Title: Histidine kinase (PA4961), Pseudomonas aeruginosa [Q9HUK4]

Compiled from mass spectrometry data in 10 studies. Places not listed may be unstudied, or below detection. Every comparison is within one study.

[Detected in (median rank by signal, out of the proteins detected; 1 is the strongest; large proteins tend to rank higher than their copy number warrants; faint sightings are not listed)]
• cultured cells (Pseudomonas aeruginosa with Pseudomonas phage WCHPA-P1): #480 of 3400 (1 study)
• cultured cells: #880 of 3100 (8 studies, middle half 780 to 990)
• cultured cells (Pseudomonas aeruginosa with Pseudomonas phage phiKZ): #970 of 3000 (2 studies, 940 to 1000)
• intracellular in epithelial cells (Pseudomonas aeruginosa with Homo sapiens): #1400 of 4200 (1 study)

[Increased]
• carbenicillin (4 h) vs untreated 4 h control, in Pseudomonas aeruginosa clinical isolate LESB58 grown in cation-adjusted Mueller-Hinton broth: 2.4-fold (n=4)